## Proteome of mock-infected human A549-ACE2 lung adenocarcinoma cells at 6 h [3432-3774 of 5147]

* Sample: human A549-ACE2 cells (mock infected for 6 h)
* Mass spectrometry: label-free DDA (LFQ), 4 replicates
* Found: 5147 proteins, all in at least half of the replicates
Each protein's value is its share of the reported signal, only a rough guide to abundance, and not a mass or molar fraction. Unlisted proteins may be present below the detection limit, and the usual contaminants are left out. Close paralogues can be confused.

Rank	Gene	Protein id	Name	Share (ppm)	Seen in
3432	MID1IP1	Q9NPA3	Mid1-interacting protein 1	10	4/4
3433	ATP6AP2	O75787	Renin receptor	10	3/4
3434	TRAPPC5	Q8IUR0	Trafficking protein particle complex subunit 5	10	4/4
3435	HSPA13	P48723	Heat shock 70 kDa protein 13	10	4/4
3436	GTF2A1	P52655	Transcription initiation factor IIA subunit 1	10	4/4
3437	RAB11FIP1	Q6WKZ4	Rab11 family-interacting protein 1	10	4/4
3438	IRF3	Q14653	Interferon regulatory factor 3	10	3/4
3439	MPHOSPH6	Q99547	M-phase phosphoprotein 6	10	4/4
3440	CCS	O14618	Copper chaperone for superoxide dismutase	10	4/4
3441	KIF21A	Q7Z4S6	Kinesin-like protein KIF21A	10	4/4
3442	RFT1	Q96AA3	Man(5)GlcNAc(2)-PP-dolichol translocation protein RFT1	10	4/4
3443	DACH1	Q9UI36	Dachshund homolog 1	10	4/4
3444	NDUFB1	O75438	NADH dehydrogenase [ubiquinone] 1 beta subcomplex subunit 1	10	4/4
3445	PHF10	Q8WUB8	PHD finger protein 10	10	4/4
3446	CNOT10	Q9H9A5	CCR4-NOT transcription complex subunit 10	10	4/4
3447	SMAD4	Q13485	Mothers against decapentaplegic homolog 4	10	4/4
3448	SRFBP1	Q8NEF9	Serum response factor-binding protein 1	10	4/4
3449	CD9	P21926	CD9 antigen	10	4/4
3450	HAUS7	Q99871	HAUS augmin-like complex subunit 7	10	3/4
3451	HINT3	Q9NQE9	Adenosine 5'-monophosphoramidase HINT3	10	3/4
3452	TOE1	Q96GM8	Target of EGR1 protein 1	10	4/4
3453	CHURC1	Q8WUH1	Protein Churchill	10	4/4
3454	RBL1	P28749	Retinoblastoma-like protein 1	10	2/4
3455	METTL2B/METTL2A	Q6P1Q9	tRNA N(3)-cytidine methyltransferase METTL2B	10	4/4
3456	HMCES	Q96FZ2	Abasic site processing protein HMCES	10	4/4
3457	TMEM41B	Q5BJD5	Transmembrane protein 41B	10	4/4
3458	BUB1B	O60566	Mitotic checkpoint serine/threonine-protein kinase BUB1 beta	10	4/4
3459	METTL16	Q86W50	RNA N(6)-adenosine-methyltransferase METTL16	10	4/4
3460	LIPA	P38571	Lysosomal acid lipase/cholesteryl ester hydrolase	10	4/4
3461	CHAC2	Q8WUX2	Glutathione-specific gamma-glutamylcyclotransferase 2	10	4/4
3462	FAM91A1	Q658Y4	Protein FAM91A1	10	4/4
3463	RPIA	P49247	Ribose-5-phosphate isomerase	10	4/4
3464	STK39	Q9UEW8	STE20/SPS1-related proline-alanine-rich protein kinase	10	4/4
3465	NFKBIB	Q15653	NF-kappa-B inhibitor beta	10	3/4
3466	RRAGA/RRAGB	Q7L523	Ras-related GTP-binding protein A	10	4/4
3467	RAC3	P60763	Ras-related C3 botulinum toxin substrate 3	9.9	4/4
3468	NDUFAF7	Q7L592	Protein arginine methyltransferase NDUFAF7, mitochondrial	9.9	4/4
3469	SPATS2L	Q9NUQ6	SPATS2-like protein	9.9	3/4
3470	GAK	O14976	Cyclin-G-associated kinase	9.9	4/4
3471	MAP2K7	O14733	Dual specificity mitogen-activated protein kinase kinase 7	9.9	4/4
3472	PPM1A	P35813	Protein phosphatase 1A	9.9	3/4
3473	COG5	Q9UP83	Conserved oligomeric Golgi complex subunit 5	9.9	4/4
3474	PARG	Q86W56	Poly(ADP-ribose) glycohydrolase	9.9	3/4
3475	C11orf68	Q9H3H3	UPF0696 protein C11orf68	9.9	4/4
3476	AS3MT	Q9HBK9	Arsenite methyltransferase	9.9	4/4
3477	CDC20	Q12834	Cell division cycle protein 20 homolog	9.9	4/4
3478	CCDC25	Q86WR0	Coiled-coil domain-containing protein 25	9.9	4/4
3479	CBX8	Q9HC52	Chromobox protein homolog 8	9.9	4/4
3480	CHCHD2/CHCHD2P9	Q9Y6H1	Coiled-coil-helix-coiled-coil-helix domain-containing protein 2	9.9	4/4
3481	RABGAP1	Q9Y3P9	Rab GTPase-activating protein 1	9.9	4/4
3482	MPC2	O95563	Mitochondrial pyruvate carrier 2	9.8	4/4
3483	PARVA	Q9NVD7	Alpha-parvin	9.8	4/4
3484	GATB	O75879	Glutamyl-tRNA(Gln) amidotransferase subunit B, mitochondrial	9.8	4/4
3485	LNPK	Q9C0E8	Endoplasmic reticulum junction formation protein lunapark	9.8	4/4
3486	NACC1	Q96RE7	Nucleus accumbens-associated protein 1	9.8	4/4
3487	TMTC3	Q6ZXV5	Protein O-mannosyl-transferase TMTC3	9.8	4/4
3488	KIAA1671	Q9BY89	Uncharacterized protein KIAA1671	9.8	3/4
3489	HERC4	Q5GLZ8	Probable E3 ubiquitin-protein ligase HERC4	9.8	4/4
3490	ADA	P00813	Adenosine deaminase	9.8	4/4
3491	BNIP1	Q12981	Vesicle transport protein SEC20	9.7	4/4
3492	MAP2K3	P46734	Dual specificity mitogen-activated protein kinase kinase 3	9.7	4/4
3493	PSMG2	Q969U7	Proteasome assembly chaperone 2	9.7	4/4
3494	HDDC3	Q8N4P3	Guanosine-3',5'-bis(diphosphate) 3'-pyrophosphohydrolase MESH1	9.7	3/4
3495	NUMB	P49757	Protein numb homolog	9.7	4/4
3496	PRRC2B	Q5JSZ5	Protein PRRC2B	9.7	4/4
3497	MRPL23	Q16540	Large ribosomal subunit protein uL23m	9.7	3/4
3498	SNX4	O95219	Sorting nexin-4	9.7	4/4
3499	NOL12	Q9UGY1	Nucleolar protein 12	9.7	3/4
3500	DDAH2	O95865	Putative hydrolase DDAH2	9.7	4/4
3501	CD99L2	Q8TCZ2	CD99 antigen-like protein 2	9.6	4/4
3502	ETFDH	Q16134	Electron transfer flavoprotein-ubiquinone oxidoreductase, mitochondrial	9.6	3/4
3503	PTER	Q96BW5	N-acetyltaurine hydrolase	9.6	3/4
3504	SRXN1	Q9BYN0	Sulfiredoxin-1	9.6	4/4
3505	FOXC1	Q12948	Forkhead box protein C1	9.6	4/4
3506	LYPLAL1	Q5VWZ2	Lysophospholipase-like protein 1	9.6	4/4
3507	RNF113A	O15541	E3 ubiquitin-protein ligase RNF113A	9.6	4/4
3508	ACTR8	Q9H981	Actin-related protein 8	9.6	4/4
3509	COMMD1	Q8N668	COMM domain-containing protein 1	9.6	4/4
3510	DMAC1	Q96GE9	Distal membrane-arm assembly complex protein 1	9.6	4/4
3511	SQLE	Q14534	Squalene monooxygenase	9.6	4/4
3512	CHMP7	Q8WUX9	Charged multivesicular body protein 7	9.5	4/4
3513	ISY1	Q9ULR0	Pre-mRNA-splicing factor ISY1 homolog	9.5	4/4
3514	CUL4A	Q13619	Cullin-4A	9.5	4/4
3515	TXNRD2	Q9NNW7	Thioredoxin reductase 2, mitochondrial	9.5	3/4
3516	HOOK3	Q86VS8	Protein Hook homolog 3	9.5	4/4
3517	KIDINS220	Q9ULH0	Kinase D-interacting substrate of 220 kDa	9.5	4/4
3518	SMC5	Q8IY18	Structural maintenance of chromosomes protein 5	9.5	4/4
3519	BSDC1	Q9NW68	BSD domain-containing protein 1	9.5	4/4
3520	NDUFB5	O43674	NADH dehydrogenase [ubiquinone] 1 beta subcomplex subunit 5, mitochondrial	9.5	3/4
3521	PPP1R11	O60927	E3 ubiquitin-protein ligase PPP1R11	9.5	3/4
3522	FIBP	O43427	Acidic fibroblast growth factor intracellular-binding protein	9.5	4/4
3523	CMC1	Q7Z7K0	COX assembly mitochondrial protein homolog	9.5	3/4
3524	PI4K2A	Q9BTU6	Phosphatidylinositol 4-kinase type 2-alpha	9.5	4/4
3525	TOR1B	O14657	Torsin-1B	9.4	4/4
3526	NIPSNAP3A	Q9UFN0	Protein NipSnap homolog 3A	9.4	4/4
3527	PIP4K2A	P48426	Phosphatidylinositol 5-phosphate 4-kinase type-2 alpha	9.4	4/4
3528	APOL2	Q9BQE5	Apolipoprotein L2	9.4	4/4
3529	RPS6KA1	Q15418	Ribosomal protein S6 kinase alpha-1	9.4	4/4
3530	TRMT10A	Q8TBZ6	tRNA methyltransferase 10 homolog A	9.4	3/4
3531	MVK	Q03426	Mevalonate kinase	9.4	4/4
3532	MTHFS	P49914	5-formyltetrahydrofolate cyclo-ligase	9.4	3/4
3533	TMEM97	Q5BJF2	Sigma intracellular receptor 2	9.4	4/4
3534	COQ5	Q5HYK3	2-methoxy-6-polyprenyl-1,4-benzoquinol methylase, mitochondrial	9.4	4/4
3535	ITSN1	Q15811	Intersectin-1	9.4	4/4
3536	CDS2	O95674	Phosphatidate cytidylyltransferase 2	9.4	4/4
3537	TRMT2A	Q8IZ69	tRNA (uracil-5-)-methyltransferase homolog A	9.4	4/4
3538	ARMC1	Q9NVT9	Armadillo repeat-containing protein 1	9.3	4/4
3539	TMUB1	Q9BVT8	Transmembrane and ubiquitin-like domain-containing protein 1	9.3	4/4
3540	HDGFL3	Q9Y3E1	Hepatoma-derived growth factor-related protein 3	9.3	4/4
3541	DNAJC1	Q96KC8	DnaJ homolog subfamily C member 1	9.3	4/4
3542	XIAP	P98170	E3 ubiquitin-protein ligase XIAP	9.3	3/4
3543	PAXX	Q9BUH6	Protein PAXX	9.3	4/4
3544	LAMTOR3	Q9UHA4	Ragulator complex protein LAMTOR3	9.3	4/4
3545	SCAF1	Q9H7N4	Splicing factor, arginine/serine-rich 19	9.3	4/4
3546	QRSL1	Q9H0R6	Glutamyl-tRNA(Gln) amidotransferase subunit A, mitochondrial	9.2	4/4
3547	NME3	Q13232	Nucleoside diphosphate kinase 3	9.2	4/4
3548	CDC42EP4	Q9H3Q1	Cdc42 effector protein 4	9.2	3/4
3549	DIP2B	Q9P265	Disco-interacting protein 2 homolog B	9.2	4/4
3550	ARFGAP3	Q9NP61	ADP-ribosylation factor GTPase-activating protein 3	9.2	4/4
3551	DICER1	Q9UPY3	Endoribonuclease Dicer	9.2	4/4
3552	MRPL41	Q8IXM3	Large ribosomal subunit protein mL41	9.2	4/4
3553	ITPK1	Q13572	Inositol-tetrakisphosphate 1-kinase	9.2	4/4
3554	DPCD	Q9BVM2	Protein DPCD	9.2	4/4
3555	LAMB1	P07942	Laminin subunit beta-1	9.2	4/4
3556	NDC1	Q9BTX1	Nucleoporin NDC1	9.2	4/4
3557	FAM3C	Q92520	Protein FAM3C	9.2	4/4
3558	ACTR1B	P42025	Beta-centractin	9.2	4/4
3559	MYH13	Q9UKX3	Myosin-13	9.1	3/4
3560	OTUD5	Q96G74	OTU domain-containing protein 5	9.1	4/4
3561	ABHD12	Q8N2K0	Lysophosphatidylserine lipase ABHD12	9.1	4/4
3562	RPS6KB1	P23443	Ribosomal protein S6 kinase beta-1	9.1	4/4
3563	MED23	Q9ULK4	Mediator of RNA polymerase II transcription subunit 23	9.1	4/4
3564	RAB23	Q9ULC3	Ras-related protein Rab-23	9.1	4/4
3565	LSS	P48449	Lanosterol synthase	9.1	4/4
3566	EXOC6	Q8TAG9	Exocyst complex component 6	9.1	4/4
3567	NFKB1	P19838	Nuclear factor NF-kappa-B p105 subunit	9.1	4/4
3568	TCF3	P15923	Transcription factor E2-alpha	9	4/4
3569	KAT8	Q9H7Z6	Histone acetyltransferase KAT8	9	3/4
3570	NCBP2	P52298	Nuclear cap-binding protein subunit 2	9	4/4
3571	PEX5	P50542	Peroxisomal targeting signal 1 receptor	9	4/4
3572	CHID1	Q9BWS9	Chitinase domain-containing protein 1	9	4/4
3573	MRPL58	Q14197	Large ribosomal subunit protein mL62	9	4/4
3574	SRPK2	P78362	SRSF protein kinase 2	9	4/4
3575	TMEM126A	Q9H061	Transmembrane protein 126A	9	4/4
3576	MGST2	Q99735	Microsomal glutathione S-transferase 2	9	4/4
3577	GSTZ1	O43708	Maleylacetoacetate isomerase	9	4/4
3578	DHX33	Q9H6R0	ATP-dependent RNA helicase DHX33	9	4/4
3579	WDR73	Q6P4I2	Integrator complex assembly factor WDR73	9	4/4
3580	VPS16	Q9H269	Vacuolar protein sorting-associated protein 16 homolog	8.9	4/4
3581	CASC3	O15234	Protein CASC3	8.9	4/4
3582	TMEM11	P17152	Transmembrane protein 11, mitochondrial	8.9	4/4
3583	ISCU	Q9H1K1	Iron-sulfur cluster assembly enzyme ISCU	8.9	4/4
3584	ZNF593	O00488	Zinc finger protein 593	8.9	4/4
3585	GLE1	Q53GS7	mRNA export factor GLE1	8.9	4/4
3586	DDX28	Q9NUL7	Probable ATP-dependent RNA helicase DDX28	8.9	4/4
3587	TAF10	Q12962	Transcription initiation factor TFIID subunit 10	8.9	4/4
3588	TRPM3	Q9HCF6	Transient receptor potential cation channel subfamily M member 3	8.9	3/4
3589	HMGA2	P52926	High mobility group protein HMGI-C	8.8	4/4
3590	OBSL1	O75147	Obscurin-like protein 1	8.8	4/4
3591	OVCA2	Q8WZ82	Esterase OVCA2	8.8	4/4
3592	MRPL32	Q9BYC8	Large ribosomal subunit protein bL32m	8.8	4/4
3593	LAMC1	P11047	Laminin subunit gamma-1	8.8	4/4
3594	CIZ1	Q9ULV3	Cip1-interacting zinc finger protein	8.8	4/4
3595	PHACTR4	Q8IZ21	Phosphatase and actin regulator 4	8.7	4/4
3596	GATD1	Q8NB37	Glutamine amidotransferase-like class 1 domain-containing protein 1	8.7	4/4
3597	NUF2	Q9BZD4	Kinetochore protein Nuf2	8.7	4/4
3598	DCAF16	Q9NXF7	DDB1- and CUL4-associated factor 16	8.7	4/4
3599	KRTCAP2	Q8N6L1	Dolichyl-diphosphooligosaccharide--protein glycosyltransferase subunit KCP2	8.7	3/4
3600	RBIS	Q8N0T1	Ribosomal biogenesis factor	8.7	4/4
3601	C5orf22	Q49AR2	UPF0489 protein C5orf22	8.7	4/4
3602	ALG5	Q9Y673	Dolichyl-phosphate beta-glucosyltransferase	8.7	4/4
3603	SZRD1	Q7Z422	SUZ RNA-binding domain-containing	8.7	4/4
3604	POLR2K	P53803	DNA-directed RNA polymerases I, II, and III subunit RPABC4	8.7	3/4
3605	POM121	Q96HA1	Nuclear envelope pore membrane protein POM 121	8.7	4/4
3606	ZBTB10	Q96DT7	Zinc finger and BTB domain-containing protein 10	8.7	4/4
3607	BAG5	Q9UL15	BAG family molecular chaperone regulator 5	8.7	4/4
3608	CCDC85C	A6NKD9	Coiled-coil domain-containing protein 85C	8.7	4/4
3609	CDC42BPB	Q9Y5S2	Serine/threonine-protein kinase MRCK beta	8.6	4/4
3610	SPECC1	Q5M775	Cytospin-B	8.6	3/4
3611	POLR3G	O15318	DNA-directed RNA polymerase III subunit RPC7	8.6	4/4
3612	CCDC32	Q9BV29	Coiled-coil domain-containing protein 32	8.6	4/4
3613	SNX18	Q96RF0	Sorting nexin-18	8.6	4/4
3614	BCR	P11274	Breakpoint cluster region protein	8.6	4/4
3615	MRPL20	Q9BYC9	Large ribosomal subunit protein bL20m	8.6	4/4
3616	EPN1	Q9Y6I3	Epsin-1	8.5	4/4
3617	SMIM11	P58511	Small integral membrane protein 11	8.5	2/4
3618	POLR2M	Q6EEV4	DNA-directed RNA polymerase II subunit GRINL1A, isoforms 4/5	8.5	4/4
3619	LRSAM1	Q6UWE0	E3 ubiquitin-protein ligase LRSAM1	8.5	4/4
3620	CAMK2G	Q13555	Calcium/calmodulin-dependent protein kinase type II subunit gamma	8.5	4/4
3621	SRGAP2	O75044	SLIT-ROBO Rho GTPase-activating protein 2	8.5	3/4
3622	CDK7	P50613	Cyclin-dependent kinase 7	8.5	4/4
3623	CXorf38	Q8TB03	Uncharacterized protein CXorf38	8.5	4/4
3624	L2HGDH	Q9H9P8	L-2-hydroxyglutarate dehydrogenase, mitochondrial	8.5	4/4
3625	RRAGC/RRAGD	Q9HB90	Ras-related GTP-binding protein C	8.5	4/4
3626	ASB6	Q9NWX5	Ankyrin repeat and SOCS box protein 6	8.5	4/4
3627	TM9SF4	Q92544	Transmembrane 9 superfamily member 4	8.4	4/4
3628	ZNG1B	Q8IUF1	Zinc-regulated GTPase metalloprotein activator 1B	8.4	4/4
3629	NSMCE1	Q8WV22	Non-structural maintenance of chromosomes element 1 homolog	8.4	4/4
3630	ABT1	Q9ULW3	Activator of basal transcription 1	8.4	4/4
3631	MTRR	Q9UBK8	Methionine synthase reductase	8.4	3/4
3632	BPHL	Q86WA6	Serine hydrolase BPHL	8.4	4/4
3633	DDX31	Q9H8H2	ATP-dependent DNA helicase DDX31	8.4	4/4
3634	LIMD1	Q9UGP4	LIM domain-containing protein 1	8.4	4/4
3635	NR2C2AP	Q86WQ0	Nuclear receptor 2C2-associated protein	8.3	3/4
3636	ZNF281	Q9Y2X9	Zinc finger protein 281	8.3	4/4
3637	NME4	O00746	Nucleoside diphosphate kinase, mitochondrial	8.3	4/4
3638	SRCAP	Q6ZRS2	Helicase SRCAP	8.3	4/4
3639	NCS1	P62166	Neuronal calcium sensor 1	8.3	3/4
3640	NCK1	P16333	SH2/SH3 adapter protein NCK1	8.3	4/4
3641	SMG8	Q8ND04	Nonsense-mediated mRNA decay factor SMG8	8.3	4/4
3642	TMEM65	Q6PI78	Transmembrane protein 65	8.3	4/4
3643	NSUN5	Q96P11	28S rRNA (cytosine-C(5))-methyltransferase	8.2	4/4
3644	ACBD6	Q9BR61	Acyl-CoA-binding domain-containing protein 6	8.2	4/4
3645	YIPF3	Q9GZM5	Protein YIPF3	8.2	3/4
3646	HDHD3	Q9BSH5	Haloacid dehalogenase-like hydrolase domain-containing protein 3	8.2	4/4
3647	ORC6	Q9Y5N6	Origin recognition complex subunit 6	8.2	4/4
3648	GTF2E1	P29083	General transcription factor IIE subunit 1	8.2	3/4
3649	MECR	Q9BV79	Enoyl-[acyl-carrier-protein] reductase, mitochondrial	8.2	3/4
3650	STOM	P27105	Stomatin	8.2	4/4
3651	FBXO7	Q9Y3I1	F-box only protein 7	8.2	4/4
3652	HEATR5B	Q9P2D3	HEAT repeat-containing protein 5B	8.2	4/4
3653	KLC4	Q9NSK0	Kinesin light chain 4	8.2	4/4
3654	KLHDC4	Q8TBB5	Kelch domain-containing protein 4	8.2	4/4
3655	MRPL34	Q9BQ48	Large ribosomal subunit protein bL34m	8.2	4/4
3656	PUM2	Q8TB72	Pumilio homolog 2	8.2	4/4
3657	VKORC1	Q9BQB6	Vitamin K epoxide reductase complex subunit 1	8.2	4/4
3658	BABAM1	Q9NWV8	BRISC and BRCA1-A complex member 1	8.1	4/4
3659	GPRASP2	Q96D09	G-protein coupled receptor-associated sorting protein 2	8.1	4/4
3660	ARID4B	Q4LE39	AT-rich interactive domain-containing protein 4B	8.1	3/4
3661	HAUS4	Q9H6D7	HAUS augmin-like complex subunit 4	8.1	4/4
3662	MZT1	Q08AG7	Mitotic-spindle organizing protein 1	8.1	4/4
3663	APOBEC3C	Q9NRW3	DNA dC->dU-editing enzyme APOBEC-3C	8.1	3/4
3664	TSEN34	Q9BSV6	tRNA-splicing endonuclease subunit Sen34	8.1	4/4
3665	ZFAND6	Q6FIF0	AN1-type zinc finger protein 6	8.1	4/4
3666	COL17A1	Q9UMD9	Collagen alpha-1(XVII) chain	8.1	4/4
3667	BET1	O15155	BET1 homolog	8.1	4/4
3668	TMEM258	P61165	Dolichyl-diphosphooligosaccharide--protein glycosyltransferase subunit TMEM258	8	3/4
3669	SURF2	Q15527	Surfeit locus protein 2	8	3/4
3670	ATG16L1	Q676U5	Autophagy-related protein 16-1	8	4/4
3671	UBXN6	Q9BZV1	UBX domain-containing protein 6	8	4/4
3672	PRKCD	Q05655	Protein kinase C delta type	8	4/4
3673	TTC19	Q6DKK2	Tetratricopeptide repeat protein 19, mitochondrial	8	4/4
3674	RPTOR	Q8N122	Regulatory-associated protein of mTOR	7.9	4/4
3675	RANGRF	Q9HD47	Ran guanine nucleotide release factor	7.9	4/4
3676	OTULIN	Q96BN8	Ubiquitin thioesterase otulin	7.9	4/4
3677	ZCCHC3	Q9NUD5	Zinc finger CCHC domain-containing protein 3	7.9	4/4
3678	HIP1	O00291	Huntingtin-interacting protein 1	7.9	4/4
3679	MED20	Q9H944	Mediator of RNA polymerase II transcription subunit 20	7.9	4/4
3680	FNDC3A	Q9Y2H6	Fibronectin type-III domain-containing protein 3A	7.9	4/4
3681	GABPB1	Q06547	GA-binding protein subunit beta-1	7.9	4/4
3682	NDUFC1	O43677	NADH dehydrogenase [ubiquinone] 1 subunit C1, mitochondrial	7.9	4/4
3683	PNKD	Q8N490	Probable thioesterase PNKD	7.9	4/4
3684	RWDD4	Q6NW29	RWD domain-containing protein 4	7.9	3/4
3685	ALDH1A2	O94788	Retinal dehydrogenase 2	7.8	4/4
3686	RNF213	Q63HN8	E3 ubiquitin-protein ligase RNF213	7.8	4/4
3687	AASS	Q9UDR5	Alpha-aminoadipic semialdehyde synthase, mitochondrial	7.8	3/4
3688	SUN2	Q9UH99	SUN domain-containing protein 2	7.8	4/4
3689	COX8A	P10176	Cytochrome c oxidase subunit 8A, mitochondrial	7.8	4/4
3690	SS18	Q15532	Protein SSXT	7.8	4/4
3691	EXOC3	O60645	Exocyst complex component 3	7.8	4/4
3692	LGALSL	Q3ZCW2	Galectin-related protein	7.8	4/4
3693	PIGK	Q92643	GPI-anchor transamidase	7.8	4/4
3694	ERBIN	Q96RT1	Erbin	7.8	4/4
3695	MIF4GD	A9UHW6	MIF4G domain-containing protein	7.7	4/4
3696	MYLK	Q15746	Myosin light chain kinase, smooth muscle	7.7	4/4
3697	ECSIT	Q9BQ95	Evolutionarily conserved signaling intermediate in Toll pathway, mitochondrial	7.7	3/4
3698	RAP1A	P62834	Ras-related protein Rap-1A	7.7	4/4
3699	PAGR1	Q9BTK6	PAXIP1-associated glutamate-rich protein 1	7.7	4/4
3700	RGS10	O43665	Regulator of G-protein signaling 10	7.7	4/4
3701	NSMCE2	Q96MF7	E3 SUMO-protein ligase NSE2	7.7	4/4
3702	BCKDK	O14874	Branched-chain alpha-ketoacid dehydrogenase kinase	7.7	4/4
3703	GDAP1	Q8TB36	Ganglioside-induced differentiation-associated protein 1	7.7	4/4
3704	MRPL52	Q86TS9	Large ribosomal subunit protein mL52	7.7	4/4
3705	ARK2N	Q96B23	Protein ARK2N	7.7	4/4
3706	NADK2	Q4G0N4	NAD kinase 2, mitochondrial	7.7	4/4
3707	TMED3	Q9Y3Q3	Transmembrane emp24 domain-containing protein 3	7.6	4/4
3708	SLAIN1	Q8ND83	SLAIN motif-containing protein 1	7.6	3/4
3709	ANKRD28	O15084	Serine/threonine-protein phosphatase 6 regulatory ankyrin repeat subunit A	7.6	4/4
3710	SPAG5	Q96R06	Sperm-associated antigen 5	7.6	4/4
3711	SLC30A1	Q9Y6M5	Proton-coupled zinc antiporter SLC30A1	7.6	4/4
3712	NAA20	P61599	N-alpha-acetyltransferase 20	7.6	4/4
3713	SGTB	Q96EQ0	Small glutamine-rich tetratricopeptide repeat-containing protein beta	7.6	4/4
3714	STXBP2	Q15833	Syntaxin-binding protein 2	7.6	4/4
3715	MIS18A	Q9NYP9	Protein Mis18-alpha	7.6	3/4
3716	ZNF706	Q9Y5V0	Zinc finger protein 706	7.6	4/4
3717	TAMM41	Q96BW9	Phosphatidate cytidylyltransferase, mitochondrial	7.6	4/4
3718	LLGL1	Q15334	Lethal(2) giant larvae protein homolog 1	7.6	4/4
3719	FASTKD5	Q7L8L6	FAST kinase domain-containing protein 5, mitochondrial	7.6	4/4
3720	PDRG1	Q9NUG6	p53 and DNA damage-regulated protein 1	7.6	4/4
3721	RIPK1	Q13546	Receptor-interacting serine/threonine-protein kinase 1	7.6	4/4
3722	RABL3	Q5HYI8	Rab-like protein 3	7.6	4/4
3723	HAUS8	Q9BT25	HAUS augmin-like complex subunit 8	7.6	4/4
3724	TDRKH	Q9Y2W6	Tudor and KH domain-containing protein	7.6	4/4
3725	PPP2R5C	Q13362	Serine/threonine-protein phosphatase 2A 56 kDa regulatory subunit gamma isoform	7.5	4/4
3726	RNF123	Q5XPI4	E3 ubiquitin-protein ligase RNF123	7.5	3/4
3727	NFYA	P23511	Nuclear transcription factor Y subunit alpha	7.5	4/4
3728	NOL8	Q76FK4	Nucleolar protein 8	7.5	4/4
3729	KIF3A	Q9Y496	Kinesin-like protein KIF3A	7.5	3/4
3730	EYA3	Q99504	Protein phosphatase EYA3	7.5	4/4
3731	NSD2	O96028	Histone-lysine N-methyltransferase NSD2	7.5	4/4
3732	MFN2	O95140	Mitofusin-2	7.5	4/4
3733	SLC6A15	Q9H2J7	Sodium-dependent neutral amino acid transporter B(0)AT2	7.5	4/4
3734	ALG13	Q9NP73	UDP-N-acetylglucosamine transferase subunit ALG13	7.5	4/4
3735	COG4	Q9H9E3	Conserved oligomeric Golgi complex subunit 4	7.5	4/4
3736	HIKESHI	Q53FT3	Protein Hikeshi	7.5	4/4
3737	PHKG2	P15735	Phosphorylase b kinase gamma catalytic chain, liver/testis isoform	7.5	4/4
3738	MARCHF5	Q9NX47	E3 ubiquitin-protein ligase MARCHF5	7.5	4/4
3739	CHTF18	Q8WVB6	Chromosome transmission fidelity protein 18 homolog	7.5	4/4
3740	CCDC50	Q8IVM0	Coiled-coil domain-containing protein 50	7.5	4/4
3741	PTBP2	Q9UKA9	Polypyrimidine tract-binding protein 2	7.4	4/4
3742	PDCD2	Q16342	Programmed cell death protein 2	7.4	4/4
3743	COMMD8	Q9NX08	COMM domain-containing protein 8	7.4	4/4
3744	NBEA	Q8NFP9	Neurobeachin	7.4	4/4
3745	AP1S1	P61966	AP-1 complex subunit sigma-1A	7.4	4/4
3746	ARIH2	O95376	E3 ubiquitin-protein ligase ARIH2	7.4	4/4
3747	USP36	Q9P275	Ubiquitin carboxyl-terminal hydrolase 36	7.4	4/4
3748	ELMOD2	Q8IZ81	ELMO domain-containing protein 2	7.3	4/4
3749	DAP	P51397	Death-associated protein 1	7.3	4/4
3750	EPS8L2	Q9H6S3	Epidermal growth factor receptor kinase substrate 8-like protein 2	7.3	4/4
3751	ODR4	Q5SWX8	Protein odr-4 homolog	7.3	3/4
3752	PXN	P49023	Paxillin	7.3	4/4
3753	PRUNE1	Q86TP1	Exopolyphosphatase PRUNE1	7.3	4/4
3754	UBE2R2	Q712K3	Ubiquitin-conjugating enzyme E2 R2	7.3	3/4
3755	PHF8	Q9UPP1	Histone lysine demethylase PHF8	7.3	4/4
3756	PPFIBP1	Q86W92	Liprin-beta-1	7.3	4/4
3757	HSDL1	Q3SXM5	Inactive hydroxysteroid dehydrogenase-like protein 1	7.3	4/4
3758	THOC7	Q6I9Y2	THO complex subunit 7	7.3	4/4
3759	TOM1L1	O75674	TOM1-like protein 1	7.3	4/4
3760	ADAM10	O14672	Disintegrin and metalloproteinase domain-containing protein 10	7.2	4/4
3761	SIRT1	Q96EB6	NAD-dependent protein deacetylase sirtuin-1	7.2	4/4
3762	TTC5	Q8N0Z6	Tetratricopeptide repeat protein 5	7.2	4/4
3763	IQGAP3	Q86VI3	Ras GTPase-activating-like protein IQGAP3	7.2	4/4
3764	PMF1	Q6P1K2	Polyamine-modulated factor 1	7.2	4/4
3765	MEA1	Q16626	Male-enhanced antigen 1	7.2	4/4
3766	SYF2	O95926	Pre-mRNA-splicing factor SYF2	7.2	4/4
3767	TMF1	P82094	TATA element modulatory factor	7.2	4/4
3768	NOPCHAP1	Q8N5I9	NOP protein chaperone 1	7.2	4/4
3769	GCAT	O75600	2-amino-3-ketobutyrate coenzyme A ligase, mitochondrial	7.2	4/4
3770	MAP3K7	O43318	Mitogen-activated protein kinase kinase kinase 7	7.2	4/4
3771	TPD52L1	Q16890	Tumor protein D53	7.2	4/4
3772	ALKBH2	Q6NS38	DNA oxidative demethylase ALKBH2	7.2	3/4
3773	LRRC42	Q9Y546	Leucine-rich repeat-containing protein 42	7.1	2/4
3774	NUDT3	O95989	Diphosphoinositol polyphosphate phosphohydrolase 1	7.1	4/4